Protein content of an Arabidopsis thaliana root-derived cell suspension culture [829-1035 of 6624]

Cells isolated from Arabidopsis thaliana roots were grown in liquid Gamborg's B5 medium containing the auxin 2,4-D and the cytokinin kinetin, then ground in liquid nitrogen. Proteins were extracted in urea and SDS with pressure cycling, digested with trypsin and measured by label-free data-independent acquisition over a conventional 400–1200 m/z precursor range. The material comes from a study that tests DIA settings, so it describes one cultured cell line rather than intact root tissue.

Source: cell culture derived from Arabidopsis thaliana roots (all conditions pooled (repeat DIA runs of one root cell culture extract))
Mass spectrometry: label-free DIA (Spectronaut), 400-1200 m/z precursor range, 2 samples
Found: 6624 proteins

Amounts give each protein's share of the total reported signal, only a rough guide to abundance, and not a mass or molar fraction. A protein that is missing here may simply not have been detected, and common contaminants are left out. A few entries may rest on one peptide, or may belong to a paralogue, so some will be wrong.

gene	protein id	description	amount (ppm)	found in
RPN2B	Q9MAT0	26S proteasome non-ATPase regulatory subunit 1 homolog B	250	2/2
RPL36AA	O23290	Large ribosomal subunit protein eL42z/eL42y	250	2/2
NTF2B	Q9C7F5	Nuclear transport factor 2B	250	2/2
GDH1	Q43314	Glutamate dehydrogenase 1	250	2/2
At5g04885	AT5G04885	Uncharacterized protein At5g04885	250	2/2
CPN60A2	Q56XV8	Chaperonin 60 subunit alpha 2, chloroplastic	240	2/2
DJ1E	Q9ZV19	DJ-1 protein homolog E	240	2/2
VTC4	Q9M8S8	Inositol-phosphate phosphatase	240	2/2
At1g30630	Q9SA78	Coatomer subunit epsilon-1	240	2/2
SBP1	O23264	Selenium-binding protein 1	240	2/2
CNX1	P29402	Calnexin homolog 1	240	2/2
OASB	P47999	Cysteine synthase, chloroplastic/chromoplastic	240	2/2
IPMS1	Q9LPR4	2-isopropylmalate synthase 1, chloroplastic	240	2/2
At3g03270	AT3G03270	(thale cress) hypothetical protein	240	2/2
PKP1	Q9LIK0	Plastidial pyruvate kinase 1, chloroplastic	240	2/2
TIF3H1	Q9C5Z2	Eukaryotic translation initiation factor 3 subunit H	240	2/2
AT3G55200.1	AT3G55200.1		240	2/2
RBP45C	Q93W34	Polyadenylate-binding protein RBP45C	240	2/2
RGGB	O23593	RGG repeats nuclear RNA binding protein B	240	2/2
BCAT3	Q9M401	Branched-chain-amino-acid aminotransferase 3, chloroplastic	240	2/2
At2g41380	AT2G41380	(thale cress) hypothetical protein	240	2/2
UGD2	Q9LIA8	UDP-glucose 6-dehydrogenase 2	240	2/2
TIF3E1	Q9C5Z3	Eukaryotic translation initiation factor 3 subunit E	240	2/2
BLH10	Q9FXG8	BEL1-like homeodomain protein 10	240	2/2
U2A'	P43333	U2 small nuclear ribonucleoprotein A'	240	2/2
MPC1	Q949R9	Mitochondrial pyruvate carrier 1	240	2/2
RPS29A	Q680P8	Small ribosomal subunit protein uS14z/uS14y/uS14x	240	2/2
ATJ3	Q94AW8	Chaperone protein dnaJ 3	240	2/2
ACCT2	Q8S4Y1	Acetyl-CoA acetyltransferase 2	240	2/2
VSR4	Q56ZQ3	Vacuolar-sorting receptor 4	240	2/2
EXPA1	Q9C554	Expansin-A1	240	2/2
At5g13850	Q6ICZ8	Nascent polypeptide-associated complex subunit alpha-like protein 3	240	2/2
At3g29075	AT3G29075	Glycine-rich protein	240	2/2
AHL19	Q9SR17	AT-hook motif nuclear-localized protein 19	240	2/2
PYRE-F	Q42586	Uridine 5'-monophosphate synthase	240	2/2
At1g65220	AT1G65220	W2 domain-containing protein	240	2/2
PER49	O23237	Peroxidase 49	240	2/2
ARP4	Q84M92	Actin-related protein 4	240	2/2
At4g15610	Q9FE29	CASP-like protein 1D1	240	2/2
At1g76160	AT1G76160	Pectinesterase, putative	240	2/2
DHAR2	Q9FRL8	Glutathione S-transferase DHAR2	240	2/2
FLA10	Q9LZX4	Fasciclin-like arabinogalactan protein 10	240	2/2
KAS1	P52410	3-oxoacyl-[acyl-carrier-protein] synthase I, chloroplastic	240	2/2
RH38	Q93ZG7	DEAD-box ATP-dependent RNA helicase 38	240	2/2
SEC31B	Q8L611	Protein transport protein SEC31 homolog B	240	2/2
SPP	Q9FIH8	Stromal processing peptidase, chloroplastic	240	2/2
EMB1796	Q9M3A8	Pentatricopeptide repeat-containing protein At3g49240, mitochondrial	240	2/2
OASA1	P47998	Cysteine synthase 1	240	2/2
TNO1	F4I9A2	Trans-Golgi network-localized SYP41-interacting protein 1	240	2/2
BOB1	Q9LV09	Protein BOBBER 1	240	2/2
NUDT3	Q8L831	Nudix hydrolase 3	240	2/2
At2g20760	Q9SKU1	Clathrin light chain 1	230	2/2
JAL22	O80950	Jacalin-related lectin 22	230	2/2
AT2G37620.1	AT2G37620.1		230	2/2
BIO3-BIO1	B0F481	Bifunctional dethiobiotin synthetase/7,8-diamino-pelargonic acid aminotransferase, mitochondrial	230	2/2
PDC2	Q9FFT4	Pyruvate decarboxylase 2	230	2/2
At5g02050	AT5G02050	At5g02050	230	2/2
EXO84C	Q9SY60	Exocyst complex component EXO84C	230	2/2
ABH1	Q9SIU2	Nuclear cap-binding protein subunit 1	230	2/2
ASNAP2	Q9SPE6	Alpha-soluble NSF attachment protein 2	230	2/2
PRP8A	Q9SSD2	Pre-mRNA-processing-splicing factor 8A	230	2/2
RPT6A	Q9C5U3	26S proteasome regulatory subunit 8 homolog A	230	2/2
EMB1144	P57720	Chorismate synthase, chloroplastic	230	2/2
At5g08300	P68209	Succinate--CoA ligase [ADP-forming] subunit alpha-1, mitochondrial	230	2/2
GRF6	P48349	14-3-3-like protein G-BOX factor 14 lambda	230	2/2
At1g42960	AT1G42960	Inner membrane localized protein	230	2/2
At5g39410	Q8LGI2	Probable mitochondrial saccharopine dehydrogenase-like oxidoreductase At5g39410	230	2/2
BRR2A	Q9SYP1	DExH-box ATP-dependent RNA helicase DExH12	230	2/2
At4g21580	AT4G21580	Enoyl reductase (ER) domain-containing protein	230	2/2
ECR	Q9M2U2	Very-long-chain enoyl-CoA reductase	230	2/2
AGT2	Q940M2	Alanine--glyoxylate aminotransferase 2 homolog 1, mitochondrial	230	2/2
At5g20110	AT5G20110	Dynein light chain type 1 family protein	230	2/2
DHDPS2	Q9FVC8	4-hydroxy-tetrahydrodipicolinate synthase 2, chloroplastic	230	2/2
JAL4	Q9LQ31	Jacalin-related lectin 4	230	2/2
PDS5A	B6EUB3	Sister chromatid cohesion protein PDS5 homolog A	230	2/2
FKBP19	Q9LYR5	Peptidyl-prolyl cis-trans isomerase FKBP19, chloroplastic	230	2/2
KIN2	P31169	Stress-induced protein KIN2	230	2/2
SFGH	Q8LAS8	S-formylglutathione hydrolase	230	2/2
PRF2	Q42418	Profilin-2	230	2/2
BGLU24	Q9LKR7	Beta-glucosidase 24	230	2/2
PAB4	O22173	Polyadenylate-binding protein 4	230	2/2
RPN2	Q93Z16	Dolichyl-diphosphooligosaccharide--protein glycosyltransferase subunit 2	230	2/2
POLD1	Q9LVN7	DNA polymerase delta catalytic subunit	230	2/2
PME3	O49006	Pectinesterase/pectinesterase inhibitor 3	230	2/2
AT1G56180.1	AT1G56180.1		220	2/2
TIF4A-2	P41377	Eukaryotic initiation factor 4A-2	220	2/2
RUS2	Q9SJX7	Protein root UVB sensitive 2, chloroplastic	220	2/2
At1g52600	AT1G52600	Signal peptidase complex catalytic subunit SEC11	220	2/2
EMB3004	Q9SQT8	Bifunctional 3-dehydroquinate dehydratase/shikimate dehydrogenase, chloroplastic	220	2/2
PIP5K1	Q56YP2	Phosphatidylinositol 4-phosphate 5-kinase 1	220	2/2
At1g18070	AT1G18070	T10F20.8 protein	220	2/2
RBG4	Q9LIS2	Glycine-rich RNA-binding protein 4, mitochondrial	220	2/2
TRX5	Q39241	Thioredoxin H5	220	2/2
RPL7D	Q9LHP1	Large ribosomal subunit protein uL30w	220	2/2
At1g56145	AT1G56145	non-specific serine/threonine protein kinase	220	2/2
SHM2	Q94C74	Serine hydroxymethyltransferase 2, mitochondrial	220	2/2
At3g02880	Q9M8T0	Probable inactive receptor kinase At3g02880	220	2/2
METK3	Q9SJL8	S-adenosylmethionine synthase 3	220	2/2
PRS2	Q42583	Ribose-phosphate pyrophosphokinase 2, chloroplastic	220	2/2
AtChr1@30100671@30103941	AtChr1@30100671@30103941		220	2/2
NFD5	Q8LEZ4	Small ribosomal subunit protein mS77 (rPPR2)	220	2/2
OTC	O50039	Ornithine transcarbamylase, chloroplastic	220	2/2
RH11	Q8LA13	DEAD-box ATP-dependent RNA helicase 11	220	2/2
RABE1C	P28186	Ras-related protein RABE1c	220	2/2
TWN2	P93736	Valine--tRNA ligase, mitochondrial 1	220	2/2
FDH1	Q9S7E4	Formate dehydrogenase, chloroplastic/mitochondrial	220	2/2
TOL5	Q9FFQ0	TOM1-like protein 5	220	2/2
At2g18110	Q9SI20	Elongation factor 1-delta 2	220	2/2
QCR9	Q9LXJ2	Cytochrome b-c1 complex subunit 9, mitochondrial	220	2/2
TOP1B	Q9FJ79	DNA topoisomerase 1 beta	220	2/2
RPS19C	Q9FNP8	Small ribosomal subunit protein eS19x	220	2/2
EMB2360	P42770	Glutathione reductase, chloroplastic	220	2/2
MCCA	Q42523	Methylcrotonoyl-CoA carboxylase subunit alpha, mitochondrial	220	2/2
NAA15	Q8VZM1	N-terminal acetyltransferase A complex auxiliary subunit NAA15	220	2/2
GRF9	Q96299	14-3-3-like protein GF14 mu	220	2/2
Y14	F4I9J7	RNA-binding protein Y14	220	2/2
TPLATE	F4J8D3	Protein TPLATE	220	2/2
G6PD5	Q9LK23	Glucose-6-phosphate 1-dehydrogenase 5, cytoplasmic	220	2/2
At4g10480	Q9SZY1	Nascent polypeptide-associated complex subunit alpha-like protein 4	220	2/2
At2g33210	Q8L7B5	Chaperonin CPN60-like 1, mitochondrial	220	2/2
SR34	O22315	Serine/arginine-rich-splicing factor SR34	220	2/2
At1g72020	AT1G72020	TonB-dependent heme receptor A	220	2/2
RDM3	F4JW79	Protein RNA-directed DNA methylation 3	220	2/2
At1g67350	AT1G67350	At1g67350	220	2/2
At1g09620	F4I116	Leucine--tRNA ligase, cytoplasmic	210	2/2
AT3G23640.1	AT3G23640.1		210	2/2
At1g75420	AT1G75420	UDP-Glycosyltransferase superfamily protein	210	1/2
SURF1	Q9SE51	Surfeit locus protein 1	210	2/2
At4g39680	AT4G39680	SAP domain-containing protein	210	2/2
ARD3	Q8W108	Acireductone dioxygenase 3	210	2/2
HPR2	Q9CA90	Glyoxylate/hydroxypyruvate reductase A HPR2	210	2/2
At5g18470	AT5G18470	Bulb-type lectin domain-containing protein	210	2/2
At5g17190	AT5G17190	Endoplasmic reticulum transmembrane protein	210	2/2
DRT102	Q05212	DNA damage-repair/toleration protein DRT102	210	2/2
At4g17260	AT4G17260	L-lactate dehydrogenase	210	2/2
PAP11	O81304	Probable plastid-lipid-associated protein 11, chloroplastic	210	2/2
CYP19-4	Q8LDP4	Peptidyl-prolyl cis-trans isomerase CYP19-4	210	2/2
PAB2	P42731	Polyadenylate-binding protein 2	210	2/2
AGO1	O04379	Protein argonaute 1	210	2/2
At1g10590	AT1G10590	At1g10590/F20B24_1	210	2/2
SDH2-1	Q8LBZ7	Succinate dehydrogenase [ubiquinone] iron-sulfur subunit 1, mitochondrial	210	2/2
At1g58280	F4IBB2	Phosphoglycerate mutase-like protein 2	210	2/2
NRS/ER	Q9LQ04	Bifunctional dTDP-4-dehydrorhamnose 3,5-epimerase/dTDP-4-dehydrorhamnose reductase	210	2/2
At3g19240	AT3G19240	Dem protein	210	2/2
HAG2	Q9FJT8	Histone acetyltransferase type B catalytic subunit	210	2/2
At3g11930	AT3G11930	UspA domain-containing protein	210	2/2
MORF5	Q9C7Y2	Multiple organellar RNA editing factor 5, chloroplastic/mitochondrial	210	2/2
At3g01130	AT3G01130	ATP synthase E chain	210	2/2
GRXC2	Q9FNE2	Glutaredoxin-C2	210	2/2
JMJ22	Q67XX3	Arginine-specific demethylase JMJ22	210	2/2
At5g57950	AT5G57950	PDZ domain-containing protein	210	2/2
ALDH10A8	Q9S795	Aminoaldehyde dehydrogenase ALDH10A8, chloroplastic	210	2/2
HMGS	P54873	Hydroxymethylglutaryl-CoA synthase	210	2/2
CAD5	O49482	Cinnamyl alcohol dehydrogenase 5	210	2/2
ATX1	Q94BT9	Copper transport protein ATX1	210	2/2
VHA-D	Q9XGM1	V-type proton ATPase subunit D	210	2/2
AT5G08450.1	AT5G08450.1		210	2/2
At3g13160	Q9LK57	Small ribosomal subunit protein mS79 (rPPR3b)	210	2/2
GLB1	Q9ZST4	Nitrogen regulatory protein P-II homolog	210	2/2
SQD1	O48917	UDP-sulfoquinovose synthase, chloroplastic	210	2/2
NAP1;1	Q9SZI2	Nucleosome assembly protein 1;1	210	2/2
CSN3	Q8W575	COP9 signalosome complex subunit 3	210	2/2
RABA5A	Q9FGK5	Ras-related protein RABA5a	210	1/2
At2g04520	AT2G04520	Eukaryotic translation initiation factor 4C	210	2/2
At3g62280	Q6NLP7	GDSL esterase/lipase At3g62280	210	2/2
IVD	Q9SWG0	Isovaleryl-CoA dehydrogenase, mitochondrial	210	2/2
AT1G29250.1	AT1G29250.1		210	2/2
RABA4B	Q9SMQ6	Ras-related protein RABA4b	200	2/2
At1g74260	Q9M8D3	Probable phosphoribosylformylglycinamidine synthase, chloroplastic/mitochondrial	200	2/2
RPL13B	P41127	Large ribosomal subunit protein eL13z	200	2/2
PPA6	Q9LXC9	Soluble inorganic pyrophosphatase 6, chloroplastic	200	2/2
CPK3	Q42479	Calcium-dependent protein kinase 3	200	2/2
At1g72550	Q9SGE9	Phenylalanine--tRNA ligase beta subunit, cytoplasmic	200	2/2
SSL12	P94111	Protein STRICTOSIDINE SYNTHASE-LIKE 12	200	2/2
At4g13780	Q9SVN5	Methionine--tRNA ligase, cytoplasmic	200	2/2
CBR2	P83291	NADH-cytochrome b5 reductase-like protein	200	2/2
At3g62120	Q9M1R2	Proline--tRNA ligase, cytoplasmic	200	2/2
ASP5	P46248	Aspartate aminotransferase, chloroplastic	200	2/2
PYRD	P32746	Dihydroorotate dehydrogenase (quinone), mitochondrial	200	2/2
MTHFR1	Q9SE60	Methylenetetrahydrofolate reductase (NADH) 1	200	2/2
RPS15D	Q9FY64	Small ribosomal subunit protein uS19x	200	2/2
CWINV6	Q8W4S6	Beta-fructofuranosidase, insoluble isoenzyme CWINV6	200	2/2
CAND1	Q8L5Y6	Cullin-associated NEDD8-dissociated protein 1	200	2/2
RABG3A	Q948K8	Ras-related protein RABG3a	200	2/2
SWO1	F4JP43	Protein SWOLLEN 1	200	2/2
At1g22410	AT1G22410	Phospho-2-dehydro-3-deoxyheptonate aldolase	200	2/2
At3g28720	AT3G28720	(thale cress) hypothetical protein	200	2/2
PUR5	Q05728	Phosphoribosylformylglycinamidine cyclo-ligase, chloroplastic	200	2/2
At1g14810	AT1G14810	Semialdehyde dehydrogenase family protein	200	2/2
NAP1;3	Q94K07	Nucleosome assembly protein 1;3	200	2/2
PDIL2-3	O48773	Protein disulfide-isomerase 2-3	200	2/2
QPT	Q9ZU32	Nicotinate-nucleotide pyrophosphorylase [carboxylating], chloroplastic	200	2/2
HOP1	Q9LNB6	Hsp70-Hsp90 organizing protein 1	200	2/2
RAD23D	Q84L30	Ubiquitin receptor RAD23d	200	2/2
At4g36195	AT4G36195	Prolyl carboxypeptidase like protein	200	2/2
GSTF7	Q9SRY5	Glutathione S-transferase F7	200	2/2
RTNLB1	Q9SUR3	Reticulon-like protein B1	200	2/2
At2g44050	O80575	6,7-dimethyl-8-ribityllumazine synthase, chloroplastic	200	2/2
PAP6	Q9LW57	Plastid-lipid-associated protein 6, chloroplastic	200	2/2
SDH7A	Q9C5E8	Succinate dehydrogenase subunit 7A, mitochondrial	200	2/2
RANGAP1	Q9LE82	RAN GTPase-activating protein 1	200	2/2
At2g02050	Q9SKC9	NADH dehydrogenase [ubiquinone] 1 beta subcomplex subunit 7	200	2/2
At3g25120	AT3G25120	At2g45250	200	2/2
AT1G56050.1	AT1G56050.1		200	2/2
ASA1	P32068	Anthranilate synthase alpha subunit 1, chloroplastic	200	2/2
AT5G17070.1	AT5G17070.1		200	2/2
CINV1	Q9LQF2	Alkaline/neutral invertase CINV1	200	2/2